Proteins in an intermediate-density vesicle-enriched gradient fraction from Phytophthora infestans mycelium (1 to 235 of 6129)

Phytophthora infestans, the oomycete behind potato late blight, was grown as mycelium in liquid broth. Intracellular membranes were separated by flotation through an iodixanol density gradient. A transgenic line expressing two fluorescently tagged secreted effectors showed that vesicles carrying these cargoes float into the low-density fractions. This is the third fraction from the top, one of the vesicle-containing fractions.

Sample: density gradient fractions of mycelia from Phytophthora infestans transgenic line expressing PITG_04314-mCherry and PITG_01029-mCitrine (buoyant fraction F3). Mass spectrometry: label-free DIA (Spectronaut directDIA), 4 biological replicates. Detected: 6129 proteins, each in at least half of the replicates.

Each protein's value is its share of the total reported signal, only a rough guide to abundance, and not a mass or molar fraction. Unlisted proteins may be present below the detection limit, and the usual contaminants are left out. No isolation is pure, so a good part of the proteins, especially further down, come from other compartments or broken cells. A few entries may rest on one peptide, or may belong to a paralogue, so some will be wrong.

| Gene | Protein name | Amount (%) |
| --- | --- | --- |
| PITG_04640 | translation elongation factor 1-alpha, putative | 5.9 |
| PITG_04868 | ADP/ATP translocase, putative | 3.8 |
| PITG_00527 | luminal-binding protein 3 precursor | 2.3 |
| PITG_21378 | protein disulfide-isomerase, putative | 2 |
| PITG_17921 | P-type ATPase (P-ATPase) Superfamily | 1.7 |
| PITG_16661 | phosphate carrier protein, putative | 1.7 |
| PITG_06595 | ATP synthase subunit beta, putative | 1.5 |
| PITG_18316 | phospholipid hydroperoxide glutathione peroxidase, putative | 1.2 |
| PITG_11046 | creatine kinase B-type | 1.1 |
| PITG_15358 | calreticulin precursor | 1.1 |
| PITG_15117 | actin-like protein | 0.94 |
| PITG_09547 | conserved hypothetical protein | 0.9 |
| PITG_01940 | triosephosphate isomerase/glyceraldehyde-3-phosphate dehydrogenase, putative | 0.9 |
| PITG_20901 | voltage-dependent anion-selective channel protein, putative | 0.79 |
| PITG_11244 | heat shock 70 kDa protein | 0.73 |
| PITG_00910 | EF-1 guanine nucleotide exchange domain-containing protein, putative | 0.71 |
| PITG_10972 | thioredoxin-like protein | 0.69 |
| PITG_00074 | conserved hypothetical protein | 0.66 |
| PITG_07340 | conserved hypothetical protein | 0.62 |
| PITG_08959 | 40S ribosomal protein S3-3 | 0.61 |
| PITG_00203 | mitochondrial-processing peptidase subunit beta | 0.6 |
| PITG_08744 | long-chain-fatty-acid-CoA ligase | 0.58 |
| PITG_14850 | 40S ribosomal protein S7 | 0.58 |
| PITG_15526 | ATP synthase subunit O, putative | 0.56 |
| PITG_04726 | mitochondrial-processing peptidase subunit alpha, putative | 0.54 |
| PITG_05615 | pyrophosphate-energized vacuolar membrane proton pump, putative | 0.53 |
| PITG_10974 | elongation factor 1-gamma, putative | 0.51 |
| PITG_02586 | conserved hypothetical protein | 0.5 |
| PITG_00827 | prohibitin | 0.48 |
| PITG_17716 | voltage-dependent anion-selective channel protein, putative | 0.46 |
| PITG_13396 | conserved hypothetical protein | 0.45 |
| PITG_11913 | heat shock cognate 70 kDa protein | 0.44 |
| PITG_15786 | heat shock 70 kDa protein, mitochondrial precursor | 0.44 |
| PITG_13312 | 40S ribosomal protein S25, putative | 0.44 |
| PITG_09282 | calcium-transporting ATPase 1, endoplasmic reticulum-type, putative | 0.43 |
| PITG_18414 | phosphoglucomutase | 0.41 |
| PITG_09512 | prohibitin-2 | 0.41 |
| PITG_11474 | conserved hypothetical protein | 0.39 |
| PITG_06693 | trifunctional enzyme subunit alpha, putative | 0.38 |
| PITG_07308 | rRNA 2'-O-methyltransferase fibrillarin, putative | 0.37 |
| PITG_06719 | glycerol-3-phosphate dehydrogenase, mitochondrial precursor | 0.36 |
| PITG_03221 | 40S ribosomal protein S18 | 0.35 |
| PITG_07400 | 2,3-bisphosphoglycerate-dependent phosphoglycerate mutase | 0.33 |
| PITG_15045 | trans-2-enoyl-CoA reductase, putative | 0.32 |
| PITG_09345 | 40S ribosomal protein S5-2 | 0.32 |
| PITG_19999 | 40S ribosomal protein S14 | 0.31 |
| PITG_02039 | EF-1 guanine nucleotide exchange domain-containing protein, putative | 0.29 |
| PITG_13500 | 40S ribosomal protein S4 | 0.29 |
| PITG_10941 | elongation factor 2 | 0.29 |
| PITG_15771 | hsp70-like protein | 0.28 |
| PITG_19161 | pyruvate dehydrogenase E1 component subunit beta | 0.28 |
| PITG_11592 | serine protease family S15, putative | 0.28 |
| PITG_12745 | 40S ribosomal protein S17, putative | 0.27 |
| PITG_14936 | ATP synthase subunit gamma, putative | 0.27 |
| PITG_02785 | fructose-bisphosphate aldolase | 0.27 |
| PITG_01535 | myosin-like protein | 0.27 |
| PITG_07173 | 40S ribosomal protein S15 | 0.27 |
| PITG_03698 | enolase | 0.26 |
| PITG_06415 | heat shock protein 90 | 0.25 |
| PITG_19557 | putative dolichyl-diphosphooligosaccharide-protein glycosyltransferase 48kD subunit | 0.25 |
| PITG_09404 | myosin-like protein | 0.25 |
| PITG_00443 | 40S ribosomal protein S6 | 0.25 |
| PITG_08761 | nucleoside diphosphate kinase B | 0.24 |
| PITG_15723 | 60S ribosomal protein L14, putative | 0.24 |
| PITG_09798 | glucan 1,3-beta-glucosidase, putative | 0.24 |
| PITG_00219 | glucan 1,3-beta-glucosidase, putative | 0.24 |
| PITG_18053 | dolichyl-diphosphooligosaccharide-protein glycosyltransferase subunit | 0.23 |
| PITG_10032 | 6-phosphogluconate dehydrogenase | 0.23 |
| PITG_06771 | 40S ribosomal protein S24, putative | 0.23 |
| PITG_10031 | lysosomal alpha-mannosidase, putative | 0.22 |
| PITG_06995 | 60S ribosomal protein L4 | 0.22 |
| PITG_10210 | phosphoenolpyruvate carboxykinase | 0.22 |
| PITG_10193 | ubiquitin, putative | 0.22 |
| PITG_12119 | ATPase family AAA domain-containing protein 3A | 0.22 |
| PITG_03762 | 60S ribosomal protein L38, putative | 0.22 |
| PITG_03333 | conserved hypothetical protein | 0.22 |
| PITG_11966 | chaperonin CPN60-1, mitochondrial precursor | 0.22 |
| PITG_03277 | pyruvate dehydrogenase E1 component subunit alpha | 0.22 |
| PITG_15359 | dihydrolipoyl dehydrogenase 1, mitochondrial precursor | 0.21 |
| PITG_18720 | ATP-citrate synthase | 0.21 |
| PITG_20775 | adenylate kinase, putative | 0.21 |
| PITG_07300 | 60S ribosomal protein L35 | 0.21 |
| PITG_01791 | protein disulfide-isomerase, putative | 0.2 |
| PITG_03178 | 60S ribosomal protein L9 | 0.2 |
| PITG_02305 | conserved hypothetical protein | 0.19 |
| PITG_06021 | glucokinase, putative | 0.19 |
| PITG_10863 | 60S ribosomal protein L32-1 | 0.19 |
| PITG_19121 | 60S ribosomal protein L10 | 0.19 |
| PITG_00461 | Mitochondrial Carrier (MC) Family | 0.19 |
| PITG_01208 | trifunctional enzyme subunit beta, mitochondrial precursor | 0.19 |
| PITG_01477 | myosin-like protein | 0.19 |
| PITG_02282 | acyl-CoA dehydrogenase, putative | 0.19 |
| PITG_03694 | disulfide-isomerase, putative | 0.19 |
| PITG_07792 | ATP synthase subunit delta', putative | 0.18 |
| PITG_10147 | cell division protease ftsH | 0.18 |
| PITG_00462 | pseudouridylate synthase, putative | 0.18 |
| PITG_18776 | cytochrome c1, mitochondrial precursor | 0.18 |
| PITG_05498 | heat shock protein 90, putative | 0.17 |
| PITG_09793 | small cysteine rich protein SCR108 | 0.17 |
| PITG_00997 | conserved hypothetical protein | 0.17 |
| PITG_02694 | 60S ribosomal protein L23a | 0.17 |
| PITG_18718 | GTP-binding nuclear protein spi1 | 0.17 |
| PITG_20188 | 60S ribosomal protein L5 | 0.17 |
| PITG_10028 | serine palmitoyltransferase, putative | 0.17 |
| PITG_08809 | 60S ribosomal protein L12, putative | 0.17 |
| PITG_19282 | conserved hypothetical protein | 0.17 |
| PITG_14175 | conserved hypothetical protein | 0.17 |
| PITG_10887 | 40S ribosomal protein S11 | 0.16 |
| PITG_11060 | conserved hypothetical protein | 0.16 |
| PITG_13448 | formate dehydrogenase | 0.16 |
| PITG_01087 | cell division protease ftsH | 0.16 |
| PITG_09526 | transcription factor BTF3-like protein | 0.16 |
| PITG_06799 | ribosomal protein L27 | 0.16 |
| PITG_01943 | 60S ribosomal protein L23 | 0.15 |
| PITG_03353 | 60S ribosomal protein L17-2 | 0.15 |
| PITG_02092 | electron transfer flavoprotein-ubiquinone oxidoreductase, putative | 0.15 |
| PITG_08304 | cGMP-dependent protein kinase, putative | 0.15 |
| PITG_13301 | H - or Na -translocating F-type, V-type and A-type ATPase (F-ATPase) Superfamily | 0.15 |
| PITG_01945 | conserved hypothetical protein | 0.15 |
| PITG_11689 | putative GPI-anchored serine-rich hypothetical protein | 0.15 |
| PITG_18314 | mitochondrial 2-oxoglutarate/malate carrier protein, putative | 0.15 |
| PITG_09769 | hypothetical protein | 0.15 |
| PITG_09563 | 40S ribosomal protein S9-1 | 0.14 |
| PITG_02854 | aspartate-semialdehyde dehydrogenase, putative | 0.14 |
| PITG_18048 | aconitate hydratase, mitochondrial precursor | 0.14 |
| PITG_08599 | thimet oligopeptidase | 0.14 |
| PITG_17261 | 60S acidic ribosomal protein P0 | 0.14 |
| PITG_18354 | succinate dehydrogenase flavoprotein subunit, mitochondrial precursor | 0.14 |
| PITG_00702 | conserved hypothetical protein | 0.14 |
| PITG_18298 | coproporphyrinogen III oxidase | 0.14 |
| PITG_02362 | P-type ATPase (P-ATPase) Superfamily | 0.14 |
| PITG_16736 | adenylosuccinate synthetase | 0.14 |
| PITG_11036 | NADH dehydrogenase | 0.14 |
| PITG_03724 | pyruvate, phosphate dikinase, putative | 0.13 |
| PITG_11766 | 40S ribosomal protein S3a | 0.13 |
| PITG_15492 | peroxiredoxin-2 | 0.13 |
| PITG_11603 | peptidyl-prolyl cis-trans isomerase CYP19-4 precursor | 0.13 |
| PITG_02802 | stomatin-like protein | 0.13 |
| PITG_02256 | aspartate aminotransferase, mitochondrial precursor | 0.13 |
| PITG_07056 | isocitrate dehydrogenase, mitochondrial precursor | 0.13 |
| PITG_12108 | conserved hypothetical protein | 0.13 |
| PITG_02515 | LETM1 and EF-hand domain-containing protein 1, putative | 0.13 |
| PITG_16005 | methylmalonate-semialdehyde dehydrogenase, mitochondrial precursor | 0.13 |
| PITG_05534 | nucleolar protein Nop56 | 0.12 |
| PITG_11099 | 60S ribosomal protein L18-2 | 0.12 |
| PITG_13116 | triosephosphate isomerase | 0.12 |
| PITG_10942 | conserved hypothetical protein | 0.12 |
| PITG_13713 | MICAL-like protein | 0.12 |
| PITG_07269 | 60S ribosomal protein L7 | 0.12 |
| PITG_02856 | DEAD/DEAH box RNA helicase, putative | 0.12 |
| PITG_04611 | protein kinase | 0.12 |
| PITG_08702 | conserved hypothetical protein | 0.12 |
| PITG_00693 | plasma membrane H+-ATPase, putative | 0.12 |
| PITG_04010 | APS kinase/ATP sulfurlyase/pyrophosphatase fusion protein | 0.12 |
| PITG_02467 | translocation protein SEC63 | 0.12 |
| PITG_02786 | fructose-bisphosphate aldolase | 0.12 |
| PITG_00631 | conserved hypothetical protein | 0.12 |
| PITG_18052 | 60S ribosomal protein L3 | 0.12 |
| PITG_03392 | Rab1 family GTPase (PiYpt1) | 0.12 |
| PITG_02968 | choline dehydrogenase, putative | 0.11 |
| PITG_14935 | Mitochondrial Carrier (MC) Family | 0.11 |
| PITG_01248 | polyadenylate-binding protein 1-B | 0.11 |
| PITG_00127 | estradiol 17-beta-dehydrogenase, putative | 0.11 |
| PITG_03335 | callose synthase, putative | 0.11 |
| PITG_18420 | protein kinase, putative | 0.11 |
| PITG_15866 | conserved hypothetical protein | 0.11 |
| PITG_10146 | 40S ribosomal protein S2 | 0.11 |
| PITG_09817 | ribose-phosphate pyrophosphokinase | 0.11 |
| PITG_21010 | eukaryotic translation initiation factor 3 subunit, putative | 0.11 |
| PITG_06118 | V-type proton ATPase subunit B, putative | 0.11 |
| PITG_14362 | vacuolar proton translocating ATPase A subunit, putative | 0.11 |
| PITG_16198 | 60S ribosomal protein L18a | 0.11 |
| PITG_03294 | 60S ribosomal protein L6, putative | 0.11 |
| PITG_10455 | conserved hypothetical protein | 0.11 |
| PITG_20397 | conserved hypothetical protein | 0.11 |
| PITG_21398 | DEAD/DEAH box RNA helicase, putative | 0.11 |
| PITG_03473 | callose synthase, putative | 0.11 |
| PITG_07985 | myosin-like protein | 0.11 |
| PITG_11205 | Rab2 family GTPase, putative | 0.11 |
| PITG_00183 | dynamin-2 | 0.1 |
| PITG_14173 | endo-1,3(4)-beta-glucanase, putative | 0.1 |
| PITG_02277 | cyclopropane-fatty-acyl-phospholipid synthase | 0.1 |
| PITG_03550 | histone H2B | 0.1 |
| PITG_02053 | 40S ribosomal protein S8-2 | 0.1 |
| PITG_02925 | ketol-acid reductoisomerase | 0.1 |
| PITG_13614 | malate dehydrogenase, mitochondrial precursor | 0.1 |
| PITG_04470 | Argonaute1 (AGO1) | 0.1 |
| PITG_03712 | elongation factor 3, putative | 0.1 |
| PITG_14913 | 40S ribosomal protein S16 | 0.1 |
| PITG_06815 | NADH dehydrogenase flavoprotein 1, mitochondrial precursor | 0.1 |
| PITG_19017 | 14-3-3 protein epsilon | 0.099 |
| PITG_15504 | thioredoxin peroxidase, putative | 0.099 |
| PITG_12947 | 40S ribosomal protein S23, putative | 0.098 |
| PITG_19179 | mitochondrial import receptor subunit TOM70, putative | 0.098 |
| PITG_15568 | conserved hypothetical protein | 0.097 |
| PITG_00986 | peroxiredoxin-4 | 0.097 |
| PITG_15873 | NADH-cytochrome b5 reductase | 0.097 |
| PITG_04125 | glycosyl transferase, putative | 0.097 |
| PITG_09431 | 40S ribosomal protein S19-3 | 0.095 |
| PITG_04843 | 60S ribosomal protein L13, putative | 0.094 |
| PITG_07201 | UDP-glucose:glycoprotein glucosyltransferase, putative | 0.093 |
| PITG_11712 | neutral alpha-glucosidase, putative | 0.093 |
| PITG_20264 | 40S ribosomal protein S13 | 0.092 |
| PITG_17262 | ethanolamine-phosphate cytidylyltransferase, putative | 0.092 |
| PITG_08332 | conserved hypothetical protein | 0.089 |
| PITG_15697 | 60S ribosomal protein L11, putative | 0.089 |
| PITG_00839 | conserved hypothetical protein | 0.089 |
| PITG_02198 | homoserine kinase, putative | 0.089 |
| PITG_06657 | thioredoxin-like protein | 0.088 |
| PITG_03098 | carbamoyl-phosphate synthase | 0.087 |
| PITG_00397 | eukaryotic translation initiation factor 3 subunit C, putative | 0.087 |
| PITG_13575 | ATP-binding Cassette (ABC) Superfamily | 0.086 |
| PITG_06579 | conserved hypothetical protein | 0.086 |
| PITG_10207 | Mitochondrial Carrier (MC) Family | 0.086 |
| PITG_10707 | PpiC-type peptidyl-prolyl cis-trans isomerase, putative | 0.085 |
| PITG_01447 | serine protease family S10, putative | 0.085 |
| PITG_05840 | cytochrome b-c1 complex subunit Rieske, putative | 0.085 |
| PITG_09432 | nucleolar protein NOP5 | 0.085 |
| PITG_01862 | glucose-6-phosphate isomerase | 0.085 |
| PITG_06647 | conserved hypothetical protein | 0.084 |
| PITG_01498 | ATP-binding cassette sub-family F member 2 | 0.083 |
| PITG_17007 | cellulose synthase catalytic subunit | 0.083 |
| PITG_09451 | conserved hypothetical protein | 0.083 |
| PITG_06325 | conserved hypothetical protein | 0.082 |
| PITG_03067 | adenylate kinase | 0.082 |
| PITG_03477 | 60S ribosomal protein L7a-2 | 0.082 |
| PITG_03424 | GTPase, putative | 0.082 |
| PITG_12682 | cytochrome c | 0.082 |
| PITG_09402 | phosphoglycerate kinase | 0.08 |
| PITG_17093 | 60S ribosomal protein L24, putative | 0.079 |
| PITG_03916 | ribosomal protein L28, putative | 0.078 |
| PITG_22406 | conserved hypothetical protein | 0.078 |
| PITG_01604 | serine palmitoyltransferase, putative | 0.078 |
| PITG_14110 | endoplasmic reticulum-Golgi intermediate compartment protein, putative | 0.078 |
| PITG_06203 | conserved hypothetical protein | 0.078 |

ER lumenal chaperones (BiP, protein disulfide-isomerase and calreticulin) sit near the top alongside mitochondrial carriers. An ER-type calcium ATPase, VDAC and prohibitins are also present. This shows the buoyant material is a mixed membrane population, not purely secretory vesicles.